**Proteins in the regurgitant of saline-injected Pieris brassicae caterpillars feeding on wild cabbage [1-240 of 481]**

Young caterpillars of the large cabbage white butterfly, Pieris brassicae, were injected with saline only. They serve as unparasitised controls in a study of how polydnaviruses, symbiotic viruses that parasitic wasps inject into their hosts, alter caterpillar oral secretions. After injection the caterpillars fed for two days on wild Brassica oleracea, and their regurgitant was collected and pooled. Regurgitant is the fluid brought up from the foregut and midgut, so it holds both the caterpillar's own digestive proteins and proteins from the plant it has eaten.

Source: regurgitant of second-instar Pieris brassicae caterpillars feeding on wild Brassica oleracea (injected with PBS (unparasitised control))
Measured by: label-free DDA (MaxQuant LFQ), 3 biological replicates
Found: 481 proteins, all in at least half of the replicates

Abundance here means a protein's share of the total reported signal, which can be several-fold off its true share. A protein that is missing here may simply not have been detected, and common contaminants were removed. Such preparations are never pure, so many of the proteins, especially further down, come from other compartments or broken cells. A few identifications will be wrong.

1. A0A9P0SZV2, collagenase-like from Pieris brassicae	9.3%
2. A0A9P0X5N1, collagenase-like from Pieris brassicae	8.7%
3. XP_045511968.1, uncharacterized protein LOC123706680 from Pieris brassicae	5.2%
4. A0A9P0X5K3, collagenase-like from Pieris brassicae	4.9%
5. A0A9P0X9Y3, unnamed protein product from Pieris brassicae	4.9%
6. A0A9P0SF16, unnamed protein product from Pieris brassicae	3.1%
7. A0A9P0TM79, Peptidase S1 domain-containing protein from Pieris brassicae	2.7%
8. A0A9P0TGH7, unnamed protein product from Pieris brassicae	2.5%
9. A0A0D2ZQS5, Water-soluble chlorophyll protein from Brassica oleracea	2.5%
10. A0A9P0TMA5, trypsin CFT-1-like from Pieris brassicae	2.3%
11. A0A9P0XDL9, pancreatic lipase-related protein 2-like from Pieris brassicae	2.2%
12. A0A9P0WV37, unnamed protein product from Pieris brassicae	2.1%
13. A0A9P0TLN0, DOMON domain-containing protein from Pieris brassicae	2%
14. A0A9P0TW09, unnamed protein product from Pieris brassicae	1.9%
15. A0A9P0XF99, chitin deacetylase 8 from Pieris brassicae	1.9%
16. A0A9P0XBG6, unnamed protein product from Pieris brassicae	1.9%
17. A0A9P0X9J7, unnamed protein product from Pieris brassicae	1.8%
18. A0A9P0TBB8, trypsin beta-like from Pieris brassicae	1.8%
19. A0A9P0TI19, pancreatic triacylglycerol lipase-like from Pieris brassicae	1.5%
20. A0A9P0TKV2, collagenase-like from Pieris brassicae	1.5%
21. XP_045513935.1, trypsin beta-like from Pieris brassicae	1.4%
22. A0A0D3BPT5, Neprosin domain-containing protein from Brassica oleracea	1.4%
23. A0A9P0TMF3, unnamed protein product from Pieris brassicae	1.3%
24. A0A9P0TT12, trypsin, alkaline C-like from Pieris brassicae	1.3%
25. A0A9P0SZW2, carboxypeptidase B-like from Pieris brassicae	1.3%
26. XP_045527335.1, collagenase-like from Pieris brassicae	1.2%
27. A0A9P0TK14, trypsin CFT-1-like from Pieris brassicae	1.1%
28. A0A9P0X6G0, beta-1,3-glucan-binding protein-like from Pieris brassicae	1.1%
29. A0A9P0TI99, Peptidase S1 domain-containing protein from Pieris brassicae	0.99%
30. A0A9P0SFM2, Hemolymph juvenile hormone binding protein from Pieris brassicae	0.9%
31. A0A9P0XEJ0, unnamed protein product from Pieris brassicae	0.86%
32. A0A9P0TBB4, unnamed protein product from Pieris brassicae	0.8%
33. A0A9P0T757, Peptidase M14 carboxypeptidase A domain-containing protein from Pieris brassicae	0.77%
34. A0A0D3D0C0, Trypsin inhibitor from Brassica oleracea	0.75%
35. A0A9P0THF7, unnamed protein product from Pieris brassicae	0.66%
36. A0A0D3CKA4, Pectinesterase from Brassica oleracea	0.65%
37. XP_045516038.1, chymotrypsin-1-like from Pieris brassicae	0.52%
38. A0A9P0TV42, unnamed protein product from Pieris brassicae	0.5%
39. A0A9P0TJ87, pancreatic triacylglycerol lipase-like from Pieris brassicae	0.49%
40. A0A0D3A5M6, Aminotransferase class I/classII domain-containing protein from Brassica oleracea	0.46%
41. A0A0D3B244, Germin-like protein from Brassica oleracea	0.45%
42. A0A0D3BMD0, Acid phosphatase from Brassica oleracea	0.44%
43. A0A0D3BAY4, Chitin-binding type-1 domain-containing protein from Brassica oleracea	0.42%
44. A0A9P0X4C1, Peptidase M14 carboxypeptidase A domain-containing protein from Pieris brassicae	0.37%
45. A0A0D3D0B6, Trypsin inhibitor from Brassica oleracea	0.37%
46. A0A9P0XE20, unnamed protein product from Pieris brassicae	0.36%
47. A0A9P0T556, carboxypeptidase B-like from Pieris brassicae	0.35%
48. A0A0D3AXF1, thioglucosidase from Brassica oleracea	0.33%
49. A0A9P0T8M6, kallikrein-7-like from Pieris brassicae	0.28%
50. A0A0D3DQE3, glutathione dehydrogenase (ascorbate) from Brassica oleracea	0.27%
51. A0A0D3BL44, Aminotransferase class I/classII domain-containing protein from Brassica oleracea	0.26%
52. A0A9P0TSD2, unnamed protein product from Pieris brassicae	0.26%
53. A0A0D3CQU2, Myrosinase-associated protein from Brassica oleracea	0.25%
54. A0A9P0T4Z4, carboxypeptidase B-like from Pieris brassicae	0.25%
55. A0A0D3D0B8, Uncharacterized protein from Brassica oleracea	0.25%
56. A0A0D3BDN8, SCP domain-containing protein from Brassica oleracea	0.24%
57. A0A0D3B024, Leucine-rich repeat-containing N-terminal plant-type domain-containing protein from Brassica oleracea	0.24%
58. A0A0D3DP25, Cytochrome f from Brassica oleracea	0.23%
59. A0A9P0TFP7, Peptidase S1 domain-containing protein from Pieris brassicae	0.23%
60. A0A9P0XHF3, zinc metalloproteinase nas-4-like from Pieris brassicae	0.21%
61. A0A0D3DFZ9, Superoxide dismutase from Brassica oleracea	0.21%
62. A0A0D3D0B2, Uncharacterized protein from Brassica oleracea	0.21%
63. A0A0D3E2S9, Bifunctional inhibitor/plant lipid transfer protein/seed storage helical domain-containing protein from Brassica oleracea	0.2%
64. A0A0D3E2H6, Subtilisin-like protease from Brassica oleracea	0.19%
65. A0A0D3DPA9, thioglucosidase from Brassica oleracea	0.18%
66. A0A9P0T9U4, alpha-amylase 1-like from Pieris brassicae	0.18%
67. A0A9P0TNP5, trypsin, alkaline A-like from Pieris brassicae	0.18%
68. A0A0D3BXB6, glucan endo-1,3-beta-D-glucosidase from Brassica oleracea	0.17%
69. A0A9P0XDN4, lipoprotein lipase-like from Pieris brassicae	0.17%
70. A0A0D3E2H4, Subtilisin-like protease from Brassica oleracea	0.16%
71. A0A0D3AXT8, Vegetative storage protein from Brassica oleracea	0.14%
72. A0A9P0T9G4, Peptidase M14 carboxypeptidase A domain-containing protein from Pieris brassicae	0.14%
73. A0A0D3C143, PLAT domain-containing protein from Brassica oleracea	0.14%
74. A0A9P0TUH8, Peptidase M14 carboxypeptidase A domain-containing protein from Pieris brassicae	0.14%
75. A0A9P0XD03, Peptidase S1 domain-containing protein from Pieris brassicae	0.14%
76. XP_045516166.1, uncharacterized protein LOC123709094 from Pieris brassicae	0.13%
77. A0A0D2ZXA0, Cytochrome f large domain-containing protein from Brassica oleracea	0.13%
78. A0A0D3BAY1, Chitin-binding type-1 domain-containing protein from Brassica oleracea	0.13%
79. A0A0D3DGP5, Nucleoside phosphorylase domain-containing protein from Brassica oleracea	0.12%
80. A0A0D3CA11, MD-2-related lipid-recognition domain-containing protein from Brassica oleracea	0.12%
81. A0A0D3EEW1, Small ribosomal subunit protein uS14c from Brassica oleracea	0.12%
82. A0A9P0TMU6, unnamed protein product from Pieris brassicae	0.12%
83. A0A0D2ZQT2, Uncharacterized protein from Brassica oleracea	0.11%
84. A0A0D3BY39, Peptidase A1 domain-containing protein from Brassica oleracea	0.11%
85. A0A0D3CUB0, glucan endo-1,3-beta-D-glucosidase from Brassica oleracea	0.11%
86. A0A0D3DAX9, RGS domain-containing protein from Brassica oleracea	0.1%
87. XP_045527334.1, collagenase-like from Pieris brassicae	0.1%
88. A0A0D2ZQT3, Myb-like domain-containing protein from Brassica oleracea	0.098%
89. A0A0D3E2H1, Subtilisin-like protease from Brassica oleracea	0.097%
90. A0A0D3EDR5, Germin-like protein from Brassica oleracea	0.096%
91. A0A9P0XDG1, Hemolymph juvenile hormone binding protein from Pieris brassicae	0.094%
92. A0A9P0TLF0, collagenase-like from Pieris brassicae	0.093%
93. A0A9P0THH6, collagenase-like isoform X1 from Pieris brassicae	0.087%
94. A0A0D3D7X1, Ferredoxin--NADP reductase, chloroplastic from Brassica oleracea	0.083%
95. A0A0D3DP74, Lactoylglutathione lyase from Brassica oleracea	0.083%
96. A0A9P0TEP4, Uncharacterized protein from Pieris brassicae	0.078%
97. A0A0D3DT06, Peptidase A1 domain-containing protein from Brassica oleracea	0.077%
98. A0A0D3AZA1, Ferritin from Brassica oleracea	0.076%
99. A0A0D3C1P0, Cytosol aminopeptidase domain-containing protein from Brassica oleracea	0.073%
100. A0A0D3BRM6, Ubiquitin-like domain-containing protein from Brassica oleracea	0.071%
101. A0A0D3DX36, Chlorophyll a-b binding protein, chloroplastic from Brassica oleracea	0.07%
102. A0A0D3DPH3, allene-oxide cyclase from Brassica oleracea	0.07%
103. XP_045522641.1, collagenase-like from Pieris brassicae	0.07%
104. A0A0D3ADQ2, Pectinesterase from Brassica oleracea	0.069%
105. A0A9P0TEK6, pancreatic lipase-related protein 2-like from Pieris brassicae	0.068%
106. A0A0D3BJB3, Fructose-bisphosphate aldolase from Brassica oleracea	0.067%
107. XP_045518227.1, lipase 3-like from Pieris brassicae	0.066%
108. A0A0D3A4N2, FAD-binding PCMH-type domain-containing protein from Brassica oleracea	0.066%
109. A0A0D3DB29, Alpha-mannosidase from Brassica oleracea	0.065%
110. A0A0D3E2V6, Peroxidase from Brassica oleracea	0.063%
111. A0A0D3BFD9, glutamate-1-semialdehyde 2,1-aminomutase from Brassica oleracea	0.06%
112. A0A0D3A5Y2, Nucleoside phosphorylase domain-containing protein from Brassica oleracea	0.06%
113. A0A0D3C3W8, Caleosin from Brassica oleracea	0.059%
114. A0A0D3BJI9, PLAT domain-containing protein from Brassica oleracea	0.059%
115. A0A0D3CQ47, Jacalin-type lectin domain-containing protein from Brassica oleracea	0.058%
116. A0A0D3BDK9, alanine--glyoxylate transaminase from Brassica oleracea	0.058%
117. A0A9P0WY97, thioredoxin reductase 2, mitochondrial-like isoform X3 from Pieris brassicae	0.056%
118. XP_045528084.1, trypsin, alkaline B-like from Pieris brassicae	0.056%
119. A0A0D3BS62, Chlorophyll a-b binding protein, chloroplastic from Brassica oleracea	0.053%
120. A0A0D3E015, Uncharacterized protein from Brassica oleracea	0.052%
121. A0A0D3C0Y4, Triosephosphate isomerase, chloroplastic from Brassica oleracea	0.052%
122. A0A0D3D2X3, Expansin-like EG45 domain-containing protein from Brassica oleracea	0.051%
123. A0A0D3E051, Photosystem I reaction center subunit II, chloroplastic from Brassica oleracea	0.05%
124. A0A9P0TFY7, pancreatic triacylglycerol lipase-like from Pieris brassicae	0.05%
125. XP_045520632.1, lipase 3-like from Pieris brassicae	0.049%
126. A0A0D3DK37, Cysteine protease from Brassica oleracea	0.047%
127. A0A9P0TMR1, trypsin-like isoform X2 from Pieris brassicae	0.047%
128. A0A9P0SXB8, unnamed protein product from Pieris brassicae	0.045%
129. A0A0D3DRJ8, Peroxidase from Brassica oleracea	0.045%
130. A0A0D3B5V1, Jacalin-type lectin domain-containing protein from Brassica oleracea	0.044%
131. A0A0D3DBS9, Gnk2-homologous domain-containing protein from Brassica oleracea	0.044%
132. A0A0D3D8Y7, Epithiospecifier protein from Brassica oleracea	0.043%
133. A0A0D3CC63, Dipeptidylpeptidase IV N-terminal domain-containing protein from Brassica oleracea	0.043%
134. A0A0D3A6F6, glucose-6-phosphate 1-epimerase from Brassica oleracea	0.041%
135. A0A0D3BN07, Inactive GDSL esterase/lipase-like protein 25 from Brassica oleracea	0.039%
136. A0A0D3E2R1, Ferredoxin--NADP reductase, chloroplastic from Brassica oleracea	0.039%
137. A0A0D3DW27, PLAT domain-containing protein from Brassica oleracea	0.038%
138. A0A9P0XEA3, venom dipeptidyl peptidase 4-like from Pieris brassicae	0.038%
139. A0A0D3ANS1, Uncharacterized protein from Brassica oleracea	0.038%
140. A0A0D3A4N1, FAD-binding PCMH-type domain-containing protein from Brassica oleracea	0.038%
141. A0A0D3CS94, Uncharacterized protein from Brassica oleracea	0.038%
142. A0A9P0TZ21, membrane alanyl aminopeptidase-like from Pieris brassicae	0.037%
143. A0A0D3B114, Alpha-mannosidase from Brassica oleracea	0.037%
144. A0A0D3AIB3, Malate dehydrogenase from Brassica oleracea	0.037%
145. A0A0D3DM92, Cysteine proteinase inhibitor from Brassica oleracea	0.037%
146. A0A0D3C7I9, NADP-dependent oxidoreductase domain-containing protein from Brassica oleracea	0.037%
147. A0A0D3DTM0, Alpha-galactosidase from Brassica oleracea	0.036%
148. A0A0D3AYT2, ferredoxin--NADP(+) reductase from Brassica oleracea	0.035%
149. A0A0D3BNJ0, glutathione transferase from Brassica oleracea	0.034%
150. A0A9P0TTM5, Aminopeptidase N from Pieris brassicae	0.034%
151. A0A0D3ADS4, Subtilisin-like protease from Brassica oleracea	0.033%
152. A0A9P0XCU0, Peptidase S1 domain-containing protein from Pieris brassicae	0.032%
153. A0A0D3BW18, Large ribosomal subunit protein uL1c from Brassica oleracea	0.032%
154. A0A0D3A1K3, Serine carboxypeptidase S28 family protein from Brassica oleracea	0.031%
155. A0A0D3A0Z6, alanine--glyoxylate transaminase from Brassica oleracea	0.03%
156. A0A0D3BL41, Aminotransferase class I/classII domain-containing protein from Brassica oleracea	0.03%
157. A0A0D3B2W3, Lipocalin/cytosolic fatty-acid binding domain-containing protein from Brassica oleracea	0.03%
158. A0A0D3BFB2, Ultraviolet-B receptor UVR8 from Brassica oleracea	0.03%
159. A0A0D3AW97, Chlorophyll a-b binding protein, chloroplastic from Brassica oleracea	0.029%
160. A0A0D3BB98, Pectinesterase from Brassica oleracea	0.028%
161. A0A0D3C4M6, Tonoplast intrinsic protein from Brassica oleracea	0.028%
162. A0A9P0TE78, alpha-amylase 2-like isoform X3 from Pieris brassicae	0.028%
163. A0A0D3D0Y9, Uncharacterized protein from Brassica oleracea	0.027%
164. A0A0D3BPL2, chitinase from Brassica oleracea	0.027%
165. A0A0D3DFX0, Glucose-6-phosphate isomerase from Brassica oleracea	0.027%
166. A0A0D3E8X5, Chlorophyll a-b binding protein, chloroplastic from Brassica oleracea	0.027%
167. A0A0D3E609, Uncharacterized protein from Brassica oleracea	0.027%
168. A0A0D3D7T0, Catalase from Brassica oleracea	0.026%
169. A0A9P0TQ80, unnamed protein product from Pieris brassicae	0.026%
170. A0A0D3EC68, Xylose isomerase from Brassica oleracea	0.026%
171. A0A0D3A4H8, GH18 domain-containing protein from Brassica oleracea	0.026%
172. A0A0D3BYH7, Peptidase A1 domain-containing protein from Brassica oleracea	0.025%
173. A0A9P0TLY4, pancreatic triacylglycerol lipase-like from Pieris brassicae	0.025%
174. A0A0D2ZR04, V-type proton ATPase proteolipid subunit from Brassica oleracea	0.024%
175. A0A0D3AHM9, Uncharacterized protein from Brassica oleracea	0.023%
176. A0A0D3E413, monodehydroascorbate reductase (NADH) from Brassica oleracea	0.023%
177. A0A0D3BD02, Glutathione reductase from Brassica oleracea	0.022%
178. A0A9P0T6P7, Lipocalin/cytosolic fatty-acid binding domain-containing protein from Pieris brassicae	0.022%
179. A0A0D3DJP0, Bifunctional inhibitor/plant lipid transfer protein/seed storage helical domain-containing protein from Brassica oleracea	0.021%
180. A0A9P0XHY1, zinc metalloproteinase nas-4-like from Pieris brassicae	0.021%
181. A0A0D3B0G3, 3-hydroxyacyl-[acyl-carrier-protein] dehydratase from Brassica oleracea	0.021%
182. A0A0D3DT25, Glutathione reductase from Brassica oleracea	0.021%
183. A0A0D3EH74, ribulose-phosphate 3-epimerase from Brassica oleracea	0.021%
184. A0A0D3CQ51, Jacalin-type lectin domain-containing protein from Brassica oleracea	0.021%
185. A0A9P0T7P8, lysosomal acid glucosylceramidase-like from Pieris brassicae	0.021%
186. A0A0D2ZTY4, glutathione transferase from Brassica oleracea	0.02%
187. A0A0D3DHY5, Serine carboxypeptidase S28 family protein from Brassica oleracea	0.02%
188. A0A0D3ARV3, acetylornithine transaminase from Brassica oleracea	0.02%
189. A0A0D3DIE9, Fructose-bisphosphate aldolase from Brassica oleracea	0.02%
190. A0A0D3DD32, Probable 6-phosphogluconolactonase from Brassica oleracea	0.02%
191. A0A0D3C4W8, Neutral ceramidase from Brassica oleracea	0.02%
192. A0A0D3E193, MATH domain-containing protein from Brassica oleracea	0.02%
193. A0A0D3DYD4, Superoxide dismutase from Brassica oleracea	0.02%
194. A0A0D3A3E2, Uncharacterized protein from Brassica oleracea	0.019%
195. A0A0D3AC35, MATH domain-containing protein from Brassica oleracea	0.019%
196. A0A0D3CJM5, GDSL esterase/lipase APG from Brassica oleracea	0.019%
197. A0A0D3DJH5, Leucine-rich repeat-containing N-terminal plant-type domain-containing protein from Brassica oleracea	0.019%
198. A0A0D3A5F5, Cysteine-rich receptor-like protein kinase 10 from Brassica oleracea	0.019%
199. A0A0D3DLW1, thioglucosidase from Brassica oleracea	0.018%
200. A0A0D3AJM6, 5-methyltetrahydropteroyltriglutamate--homocysteine S-methyltransferase from Brassica oleracea	0.018%
201. A0A0D3BU47, Beta-galactosidase from Brassica oleracea	0.018%
202. A0A0D3A9D2, Peroxidase from Brassica oleracea	0.017%
203. A0A0D3AF55, DOMON domain-containing protein from Brassica oleracea	0.017%
204. A0A0D3DHR5, Subtilisin-like protease from Brassica oleracea	0.017%
205. A0A0D3EH93, Peroxidase from Brassica oleracea	0.016%
206. A0A0D3E3Z4, PLAC8 family protein from Brassica oleracea	0.016%
207. CYN, Cyanate hydratase from Brassica oleracea	0.016%
208. A0A0D2ZYY2, Uncharacterized protein from Brassica oleracea	0.016%
209. A0A9P0SHA3, Uncharacterized protein from Pieris brassicae	0.015%
210. A0A0D3DCN5, MATH domain-containing protein from Brassica oleracea	0.015%
211. A0A0D3B7H2, Rieske domain-containing protein from Brassica oleracea	0.015%
212. XP_045516165.1, uncharacterized protein LOC123709093 from Pieris brassicae	0.015%
213. A0A0D3BHT5, Chlorophyll a-b binding protein, chloroplastic from Brassica oleracea	0.015%
214. A0A0D3EG13, Cysteine proteinase inhibitor from Brassica oleracea	0.015%
215. A0A9P0X7Y5, chitinase A-like from Pieris brassicae	0.015%
216. A0A0D3E2U4, alanine--glyoxylate transaminase from Brassica oleracea	0.014%
217. A0A0D3BZ03, Aconitase/3-isopropylmalate dehydratase large subunit alpha/beta/alpha domain-containing protein from Brassica oleracea	0.014%
218. A0A0D3CNY8, Serpin domain-containing protein from Brassica oleracea	0.014%
219. A0A0D3DDK7, ribulose-phosphate 3-epimerase from Brassica oleracea	0.014%
220. A0A0D3AQF1, Strictosidine synthase conserved region domain-containing protein from Brassica oleracea	0.014%
221. A0A0D3CEM3, Chlorophyll a-b binding protein, chloroplastic from Brassica oleracea	0.013%, found in 2 of 3
222. A0A9P0TR17, PI-PLC X domain-containing protein 3-like from Pieris brassicae	0.013%
223. A0A0D3AJG2, CN hydrolase domain-containing protein from Brassica oleracea	0.013%
224. A0A0D2ZW64, FAD-binding PCMH-type domain-containing protein from Brassica oleracea	0.013%
225. A0A0D3E7X1, allene-oxide cyclase from Brassica oleracea	0.013%
226. A0A9P0TNB9, collagenase-like from Pieris brassicae	0.013%
227. A0A0D3D851, Subtilisin-like protease from Brassica oleracea	0.013%
228. A0A0D3C8W1, Uncharacterized protein from Brassica oleracea	0.013%
229. A0A0D3A7Q7, Dihydrolipoyl dehydrogenase from Brassica oleracea	0.013%
230. A0A0D3E624, Glucose-6-phosphate isomerase from Brassica oleracea	0.013%
231. A0A0D3CKC1, Uncharacterized protein from Brassica oleracea	0.013%
232. A0A0D3C9R4, Fumarylacetoacetase from Brassica oleracea	0.013%
233. A0A9P0TD01, protein D1-like from Pieris brassicae	0.012%
234. A0A9P0TE24, Ubiquitin-like domain-containing protein from Pieris brassicae	0.012%
235. A0A0D3CB45, Uncharacterized protein from Brassica oleracea	0.012%
236. A0A0D3CNU8, Cysteine protease from Brassica oleracea	0.012%
237. A0A0D3C7C1, coproporphyrinogen oxidase from Brassica oleracea	0.012%
238. A0A0D3CM23, DOMON domain-containing protein from Brassica oleracea	0.012%
239. A0A0D3EGQ6, Protein EXORDIUM-like 2 from Brassica oleracea	0.012%
240. A0A9P0X936, Chitin-binding type-2 domain-containing protein from Pieris brassicae	0.012%

Caterpillar digestive enzymes lead the list, especially collagenase-like and trypsin-like serine proteases, together with carboxypeptidases and pancreatic-type lipases. Ingested cabbage proteins also appear, including water-soluble chlorophyll protein, trypsin inhibitors, a thioglucosidase (myrosinase-type), pectinesterase and a germin-like protein. Many of the abundant caterpillar proteins carry only uninformative names such as unnamed protein product.